Beta-2-glycoprotein I (D9IWP9) in Homo sapiens

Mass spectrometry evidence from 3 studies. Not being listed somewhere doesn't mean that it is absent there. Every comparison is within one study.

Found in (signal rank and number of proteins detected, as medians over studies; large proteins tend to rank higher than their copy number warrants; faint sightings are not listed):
kidney perfusate [no. 6 of 310 (1 study)]
mitral valve [no. 23 of 780 (1 study)]
carotid artery [no. 97 of 370 (1 study)]